## EAF5 (Chromatin modification-related protein EAF5) in Saccharomyces cerevisiae

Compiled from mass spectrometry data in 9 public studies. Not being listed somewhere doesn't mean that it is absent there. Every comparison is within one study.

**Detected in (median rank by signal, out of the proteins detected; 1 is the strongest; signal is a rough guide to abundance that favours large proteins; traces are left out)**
* cultured cells [rank 2600 of 4100 (6 studies, 980 to 3100)]

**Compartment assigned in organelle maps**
* nucleus [yeast cells]

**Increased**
* nitrogen limitation (C/N 50) vs carbon limitation, in Saccharomyces cerevisiae chemostat cultures at dilution rate 0.2 per hour: 1.6-fold (n=2)

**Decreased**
* Zeocin vs untreated, in wild-type cells, in chromatin fraction of alpha-factor G1-arrested Saccharomyces cerevisiae cells: 1.7-fold (n=3)